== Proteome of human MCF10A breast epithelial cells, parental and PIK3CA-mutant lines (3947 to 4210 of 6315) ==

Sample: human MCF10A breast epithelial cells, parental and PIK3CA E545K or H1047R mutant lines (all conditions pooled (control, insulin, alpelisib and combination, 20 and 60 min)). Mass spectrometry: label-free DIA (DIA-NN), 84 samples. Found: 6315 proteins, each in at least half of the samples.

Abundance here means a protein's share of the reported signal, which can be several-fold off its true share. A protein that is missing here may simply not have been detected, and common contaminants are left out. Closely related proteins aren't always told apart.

3947. SMN1 Survival motor neuron protein	18 ppm
3948. POLR2M DNA-directed RNA polymerase II subunit GRINL1A	18 ppm, detected in 76 of 84
3949. AKT1S1 Proline-rich AKT1 substrate 1	18 ppm
3950. HOOK3 Protein Hook homolog 3	18 ppm
3951. EIF4EBP1 Eukaryotic translation initiation factor 4E-binding protein 1	18 ppm
3952. BRD3 Bromodomain-containing protein 3	18 ppm
3953. PISD Phosphatidylserine decarboxylase proenzyme, mitochondrial	18 ppm
3954. TP53I11 Tumor protein p53-inducible protein 11	18 ppm
3955. PDK1 [Pyruvate dehydrogenase (acetyl-transferring)] kinase isozyme 1, mitochondrial	18 ppm
3956. HECTD1 E3 ubiquitin-protein ligase HECTD1	18 ppm
3957. MEN1 Menin	18 ppm
3958. MGMT Methylated-DNA--protein-cysteine methyltransferase	18 ppm
3959. SKIC2 Superkiller complex protein 2	18 ppm
3960. PEX16 Peroxisomal membrane protein PEX16	18 ppm
3961. RGS20 Regulator of G-protein signaling 20	18 ppm
3962. MYCBP2 E3 ubiquitin-protein ligase MYCBP2	18 ppm
3963. BBOX1 Gamma-butyrobetaine dioxygenase	18 ppm
3964. METTL16 RNA N(6)-adenosine-methyltransferase METTL16	18 ppm
3965. BLOC1S2 Biogenesis of lysosome-related organelles complex 1 subunit 2	18 ppm
3966. FNBP4 Formin-binding protein 4	18 ppm
3967. TMEM245 Transmembrane protein 245	18 ppm
3968. DNAJC2 DnaJ homolog subfamily C member 2	18 ppm
3969. CMSS1 Protein CMSS1	18 ppm
3970. PEF1 Peflin	18 ppm, detected in 82 of 84
3971. RIN1 Ras and Rab interactor 1	18 ppm
3972. TVP23C Golgi apparatus membrane protein TVP23 homolog C	18 ppm, detected in 83 of 84
3973. RHOB Rho-related GTP-binding protein RhoB	18 ppm
3974. SPECC1L Cytospin-A	18 ppm
3975. STING1 Stimulator of interferon genes protein	18 ppm
3976. ZNF598 E3 ubiquitin-protein ligase ZNF598	18 ppm
3977. ITSN2 Intersectin-2	18 ppm
3978. MIEN1 Migration and invasion enhancer 1	18 ppm
3979. EHMT1 Histone-lysine N-methyltransferase EHMT1	18 ppm
3980. MRM1 rRNA methyltransferase 1, mitochondrial	18 ppm
3981. PDE6D Retinal rod rhodopsin-sensitive cGMP 3',5'-cyclic phosphodiesterase subunit delta	18 ppm
3982. ALG6 Dolichyl pyrophosphate Man9GlcNAc2 alpha-1,3-glucosyltransferase	18 ppm
3983. HSPA13 Heat shock 70 kDa protein 13	18 ppm
3984. TRIM22 E3 ubiquitin-protein ligase TRIM22	18 ppm
3985. WDR7 WD repeat-containing protein 7	18 ppm
3986. NT5DC3 5'-nucleotidase domain-containing protein 3	18 ppm
3987. PHACTR4 Phosphatase and actin regulator 4	18 ppm
3988. USP47 Ubiquitin carboxyl-terminal hydrolase 47	18 ppm
3989. ACYP2 Acylphosphatase-2	18 ppm
3990. CFDP1 Craniofacial development protein 1	18 ppm
3991. PPAT Amidophosphoribosyltransferase	18 ppm
3992. GMEB2 Glucocorticoid modulatory element-binding protein 2	18 ppm
3993. BMI1 Polycomb complex protein BMI-1	18 ppm
3994. TBC1D10B TBC1 domain family member 10B	18 ppm
3995. SEC22A Vesicle-trafficking protein SEC22a	18 ppm
3996. SNAPIN SNARE-associated protein Snapin	18 ppm
3997. DLG3 Disks large homolog 3	18 ppm
3998. KIFBP KIF-binding protein	18 ppm
3999. ERLEC1 Endoplasmic reticulum lectin 1	18 ppm
4000. ELP1 Elongator complex protein 1	18 ppm
4001. GPATCH4 G patch domain-containing protein 4	18 ppm
4002. PDZD8 PDZ domain-containing protein 8	18 ppm
4003. MOSPD2 Motile sperm domain-containing protein 2	18 ppm
4004. PRCP Lysosomal Pro-X carboxypeptidase	18 ppm
4005. PRMT3 Protein arginine N-methyltransferase 3	18 ppm
4006. PTCD1 Pentatricopeptide repeat-containing protein 1, mitochondrial	18 ppm
4007. RMC1 Regulator of MON1-CCZ1 complex	18 ppm
4008. PLXDC2 Plexin domain-containing protein 2	18 ppm
4009. CPSF4 Cleavage and polyadenylation specificity factor subunit 4	18 ppm
4010. PEX19 Peroxisomal biogenesis factor 19	18 ppm
4011. CCNT1 Cyclin-T1	18 ppm
4012. CA12 Carbonic anhydrase 12	18 ppm
4013. DESI2 Deubiquitinase DESI2	18 ppm
4014. AHCYL2 Adenosylhomocysteinase 3	18 ppm
4015. USP12 Ubiquitin carboxyl-terminal hydrolase 12	18 ppm
4016. DBR1 Lariat debranching enzyme	18 ppm
4017. PLCH2 1-phosphatidylinositol 4,5-bisphosphate phosphodiesterase eta-2	18 ppm
4018. BORCS5 BLOC-1-related complex subunit 5	18 ppm
4019. PIGU GPI-anchor transamidase component PIGU	18 ppm
4020. HINT3 Adenosine 5'-monophosphoramidase HINT3	18 ppm
4021. HGSNAT Heparan-alpha-glucosaminide N-acetyltransferase	18 ppm
4022. SLAIN2 SLAIN motif-containing protein 2	18 ppm
4023. IPO8 Importin-8	18 ppm
4024. SLC30A9 Proton-coupled zinc antiporter SLC30A9, mitochondrial	18 ppm
4025. ARL6IP4 ADP-ribosylation factor-like protein 6-interacting protein 4	18 ppm
4026. MED1 Mediator of RNA polymerase II transcription subunit 1	18 ppm
4027. GAA Lysosomal alpha-glucosidase	18 ppm
4028. APLP2 Amyloid beta precursor like protein 2	18 ppm
4029. SLC6A9 Sodium- and chloride-dependent glycine transporter 1	18 ppm
4030. INSR Insulin receptor	18 ppm
4031. KCTD10 BTB/POZ domain-containing adapter for CUL3-mediated RhoA degradation protein 3	18 ppm, detected in 77 of 84
4032. MORC3 MORC family CW-type zinc finger protein 3	18 ppm
4033. RBM15B Putative RNA-binding protein 15B	17 ppm
4034. UBAC1 Ubiquitin-associated domain-containing protein 1	17 ppm, detected in 83 of 84
4035. COMTD1 Catechol O-methyltransferase domain-containing protein 1	17 ppm
4036. TRIR Telomerase RNA component interacting RNase	17 ppm
4037. GSK3A Glycogen synthase kinase-3 alpha	17 ppm
4038. AFF4 AF4/FMR2 family member 4	17 ppm
4039. NRM Nurim	17 ppm
4040. TOMM34 Mitochondrial import receptor subunit TOM34	17 ppm
4041. REM1 GTP-binding protein REM 1	17 ppm, detected in 82 of 84
4042. ZFC3H1 Zinc finger C3H1 domain-containing protein	17 ppm
4043. CNOT2 CCR4-NOT transcription complex subunit 2	17 ppm
4044. RCOR3 REST corepressor 3	17 ppm
4045. VARS2 Valine--tRNA ligase, mitochondrial	17 ppm
4046. DPH1 2-(3-amino-3-carboxypropyl)histidine synthase subunit 1	17 ppm
4047. FAT1 Protocadherin Fat 1	17 ppm
4048. RSU1 Ras suppressor protein 1	17 ppm
4049. USP8 Ubiquitin carboxyl-terminal hydrolase 8	17 ppm
4050. NAA25 N-alpha-acetyltransferase 25, NatB auxiliary subunit	17 ppm
4051. ITGB8 Integrin beta-8	17 ppm
4052. SBNO1 Protein strawberry notch homolog 1	17 ppm
4053. SMDT1 Essential MCU regulator, mitochondrial	17 ppm
4054. MED31 Mediator of RNA polymerase II transcription subunit 31	17 ppm
4055. NKAPD1 Uncharacterized protein NKAPD1	17 ppm, detected in 81 of 84
4056. PAFAH2 Platelet-activating factor acetylhydrolase 2, cytoplasmic	17 ppm
4057. EEF1A2 Elongation factor 1-alpha 2	17 ppm, detected in 83 of 84
4058. XRN1 5'-3' exoribonuclease 1	17 ppm
4059. STAT6 Signal transducer and activator of transcription 6	17 ppm
4060. RBMS2 RNA-binding motif, single-stranded-interacting protein 2	17 ppm
4061. DDA1 DET1- and DDB1-associated protein 1	17 ppm
4062. NLRX1 NLR family member X1	17 ppm
4063. ASF1A Histone chaperone ASF1A	17 ppm
4064. MCEE Methylmalonyl-CoA epimerase, mitochondrial	17 ppm
4065. SRP19 Signal recognition particle 19 kDa protein	17 ppm
4066. MAD2L1BP MAD2L1-binding protein	17 ppm
4067. GOSR2 Golgi SNAP receptor complex member 2	17 ppm
4068. GTPBP1 GTP-binding protein 1	17 ppm
4069. CCZ1B/CCZ1 Vacuolar fusion protein CCZ1 homolog B	17 ppm
4070. RBM3 RNA-binding protein 3	17 ppm
4071. RTCA RNA 3'-terminal phosphate cyclase	17 ppm
4072. STAT3 Signal transducer and activator of transcription 3	17 ppm
4073. SMC5 Structural maintenance of chromosomes protein 5	17 ppm
4074. LEO1 RNA polymerase-associated protein LEO1	17 ppm
4075. MRPL32 Large ribosomal subunit protein bL32m	17 ppm
4076. ISCA1 Iron-sulfur cluster assembly 1 homolog, mitochondrial	17 ppm
4077. PPP2R5A Serine/threonine-protein phosphatase 2A 56 kDa regulatory subunit alpha isoform	17 ppm
4078. EXOG Nuclease EXOG, mitochondrial	17 ppm
4079. C4A/C4B Complement C4-A	17 ppm
4080. UBE2Z Ubiquitin-conjugating enzyme E2 Z	17 ppm
4081. TSPAN6 Tetraspanin-6	17 ppm
4082. TIMP3 Metalloproteinase inhibitor 3	17 ppm, detected in 83 of 84
4083. RABGGTA Geranylgeranyl transferase type-2 subunit alpha	17 ppm
4084. CSK Tyrosine-protein kinase CSK	17 ppm
4085. VPS28 Vacuolar protein sorting-associated protein 28 homolog	17 ppm
4086. MARS2 Methionine--tRNA ligase, mitochondrial	17 ppm
4087. FAM8A1 Protein FAM8A1	17 ppm
4088. NOB1 RNA-binding protein NOB1	17 ppm
4089. RAB33B Ras-related protein Rab-33B	17 ppm
4090. BCR Breakpoint cluster region protein	17 ppm
4091. DHX38 Pre-mRNA-splicing factor ATP-dependent RNA helicase PRP16	17 ppm
4092. EIPR1 EARP and GARP complex-interacting protein 1	17 ppm
4093. PSME4 Proteasome activator complex subunit 4	17 ppm
4094. TMEM259 Membralin	17 ppm
4095. APOBEC3C DNA dC->dU-editing enzyme APOBEC-3C	17 ppm
4096. PCYT2 Ethanolamine-phosphate cytidylyltransferase	17 ppm
4097. NDUFAF8 NADH dehydrogenase [ubiquinone] 1 alpha subcomplex assembly factor 8	17 ppm, detected in 65 of 84
4098. MFSD6 Major facilitator superfamily domain-containing protein 6	17 ppm
4099. ZNRD2 Protein ZNRD2	17 ppm
4100. ABHD14B Putative protein-lysine deacylase ABHD14B	17 ppm, detected in 67 of 84
4101. PAXIP1 PAX-interacting protein 1	17 ppm
4102. MORC2 ATPase MORC2	17 ppm
4103. BRD2 Bromodomain-containing protein 2	17 ppm
4104. STAM Signal transducing adapter molecule 1	17 ppm
4105. THBD Thrombomodulin	17 ppm
4106. KYNU Kynureninase	17 ppm
4107. ZNF622 Cytoplasmic 60S subunit biogenesis factor ZNF622	17 ppm
4108. MSRB2 Methionine-R-sulfoxide reductase B2, mitochondrial	17 ppm
4109. GPR107 Protein GPR107	17 ppm, detected in 83 of 84
4110. TAF3 Transcription initiation factor TFIID subunit 3	17 ppm
4111. NRF1 Nuclear respiratory factor 1	17 ppm
4112. WASL Actin nucleation-promoting factor WASL	17 ppm
4113. LRWD1 Leucine-rich repeat and WD repeat-containing protein 1	17 ppm
4114. NR2C2 Nuclear receptor subfamily 2 group C member 2	17 ppm
4115. PIP4K2A Phosphatidylinositol 5-phosphate 4-kinase type-2 alpha	17 ppm
4116. BTAF1 TATA-binding protein-associated factor 172	17 ppm
4117. STRN4 Striatin-4	17 ppm
4118. TCF20 Transcription factor 20	17 ppm
4119. ARHGEF7 Rho guanine nucleotide exchange factor 7	17 ppm
4120. PARVB Beta-parvin	17 ppm
4121. ENG Endoglin	17 ppm
4122. C19orf47 Uncharacterized protein C19orf47	17 ppm
4123. THEM4 Acyl-coenzyme A thioesterase THEM4	17 ppm
4124. DEGS1 Sphingolipid delta(4)-desaturase DES1	17 ppm
4125. ADSL Adenylosuccinate lyase	17 ppm
4126. KIAA0040 Uncharacterized protein KIAA0040	17 ppm
4127. MAK Serine/threonine-protein kinase MAK	17 ppm
4128. TIA1 Cytotoxic granule associated RNA binding protein TIA1	17 ppm
4129. NAGK N-acetyl-D-glucosamine kinase	17 ppm
4130. PDCD2L Programmed cell death protein 2-like	17 ppm, detected in 83 of 84
4131. PNPLA4 Patatin-like phospholipase domain-containing protein 4	17 ppm
4132. RALGAPB Ral GTPase-activating protein subunit beta	17 ppm
4133. POLR3F DNA-directed RNA polymerase III subunit RPC6	16 ppm
4134. LSM14B Protein LSM14 homolog B	16 ppm
4135. EIF2B1 Translation initiation factor eIF2B subunit alpha	16 ppm
4136. CORO1A Coronin-1A	16 ppm
4137. AGPAT1 1-acyl-sn-glycerol-3-phosphate acyltransferase alpha	16 ppm
4138. GPHN Gephyrin	16 ppm
4139. PARD3 Partitioning defective 3 homolog	16 ppm
4140. TBC1D15 TBC1 domain family member 15	16 ppm
4141. TAF9 Transcription initiation factor TFIID subunit 9	16 ppm
4142. UBE4A Ubiquitin conjugation factor E4 A	16 ppm
4143. RAB2B Ras-related protein Rab-2B	16 ppm
4144. FCHO2 F-BAR domain only protein 2	16 ppm
4145. PALM Paralemmin-1	16 ppm
4146. VAMP4 Vesicle-associated membrane protein 4	16 ppm
4147. PAXX Protein PAXX	16 ppm
4148. GOLPH3L Golgi phosphoprotein 3-like	16 ppm
4149. TRAPPC9 Trafficking protein particle complex subunit 9	16 ppm
4150. NCOA6 Nuclear receptor coactivator 6	16 ppm
4151. ALKBH5 RNA demethylase ALKBH5	16 ppm
4152. CZIB CXXC motif containing zinc binding protein	16 ppm
4153. EXOC5 Exocyst complex component 5	16 ppm
4154. EMC10 ER membrane protein complex subunit 10	16 ppm
4155. NCAPD2 Condensin complex subunit 1	16 ppm
4156. RANBP9 Ran-binding protein 9	16 ppm
4157. EP400 E1A-binding protein p400	16 ppm
4158. MED23 Mediator of RNA polymerase II transcription subunit 23	16 ppm
4159. LPGAT1 Acyl-CoA:lysophosphatidylglycerol acyltransferase 1	16 ppm
4160. MTARC1 Mitochondrial amidoxime-reducing component 1	16 ppm
4161. NUDT9 ADP-ribose pyrophosphatase, mitochondrial	16 ppm
4162. CHRAC1 Chromatin accessibility complex protein 1	16 ppm, detected in 83 of 84
4163. ADI1 Acireductone dioxygenase	16 ppm
4164. MCUB Calcium uniporter regulatory subunit MCUb, mitochondrial	16 ppm
4165. PRKAA1 5'-AMP-activated protein kinase catalytic subunit alpha-1	16 ppm
4166. SNIP1 Smad nuclear-interacting protein 1	16 ppm
4167. RREB1 Ras-responsive element-binding protein 1	16 ppm
4168. FIBP Acidic fibroblast growth factor intracellular-binding protein	16 ppm
4169. RPP14 Ribonuclease P protein subunit p14	16 ppm, detected in 81 of 84
4170. WDR48 WD repeat-containing protein 48	16 ppm
4171. PPP2R5D Serine/threonine-protein phosphatase 2A 56 kDa regulatory subunit delta isoform	16 ppm
4172. RGS19 Regulator of G-protein signaling 19	16 ppm
4173. NAAA N-acylethanolamine-hydrolyzing acid amidase	16 ppm
4174. RASA1 Ras GTPase-activating protein 1	16 ppm
4175. TAF5 Transcription initiation factor TFIID subunit 5	16 ppm
4176. MED30 Mediator of RNA polymerase II transcription subunit 30	16 ppm
4177. LTN1 E3 ubiquitin-protein ligase listerin	16 ppm
4178. ARHGAP32 Rho GTPase-activating protein 32	16 ppm
4179. POLR1F DNA-directed RNA polymerase I subunit RPA43	16 ppm
4180. RPUSD3 Mitochondrial mRNA pseudouridine synthase RPUSD3	16 ppm
4181. ZNF384 Zinc finger protein 384	16 ppm
4182. VPS51 Vacuolar protein sorting-associated protein 51 homolog	16 ppm
4183. OSBPL10 Oxysterol-binding protein-related protein 10	16 ppm
4184. GABPA GA-binding protein alpha chain	16 ppm
4185. JAK1 Tyrosine-protein kinase JAK1	16 ppm
4186. CCDC22 Coiled-coil domain-containing protein 22	16 ppm
4187. MYO1E Unconventional myosin-Ie	16 ppm
4188. RHBDF2 Inactive rhomboid protein 2	16 ppm
4189. KITLG Kit ligand	16 ppm
4190. NAGLU Alpha-N-acetylglucosaminidase	16 ppm
4191. ENSEMBL:ENSBTAP00000007350	16 ppm
4192. PTPN3 Tyrosine-protein phosphatase non-receptor type 3	16 ppm
4193. D2HGDH D-2-hydroxyglutarate dehydrogenase, mitochondrial	16 ppm
4194. GLE1 mRNA export factor GLE1	16 ppm
4195. ATF7IP Activating transcription factor 7-interacting protein 1	16 ppm
4196. CASP6 Caspase-6	16 ppm
4197. CIT Citron Rho-interacting kinase	16 ppm
4198. ACO1 Cytoplasmic aconitate hydratase	16 ppm
4199. EXOC6B Exocyst complex component 6B	16 ppm
4200. TMEM51 Transmembrane protein 51	16 ppm
4201. CTSV Cathepsin L2	16 ppm, detected in 83 of 84
4202. MST1R Macrophage-stimulating protein receptor	16 ppm
4203. TRAPPC5 Trafficking protein particle complex subunit 5	16 ppm
4204. ZHX1 Zinc fingers and homeoboxes protein 1	16 ppm
4205. DCUN1D5 DCN1-like protein 5	16 ppm
4206. SNX4 Sorting nexin-4	16 ppm
4207. RFX5 DNA-binding protein RFX5	16 ppm
4208. RELCH RAB11-binding protein RELCH	16 ppm
4209. ITCH E3 ubiquitin-protein ligase Itchy homolog	16 ppm
4210. SLC25A18 Mitochondrial glutamate carrier 2	16 ppm, detected in 64 of 84